**TCDM_08767 Mitochondrial import receptor subunit in Trypanosoma cruzi**

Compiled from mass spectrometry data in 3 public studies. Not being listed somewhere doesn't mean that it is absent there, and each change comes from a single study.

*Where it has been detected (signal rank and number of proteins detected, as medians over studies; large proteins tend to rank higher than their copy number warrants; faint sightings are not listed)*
- cultured cells | rank 530 of 3200 (3 studies, 470 to 720)
- cultured cells (Trypanosoma cruzi with Rattus norvegicus) | rank 770 of 3100 (1 study)
- cultured cells | rank 990 of 1900 (1 study)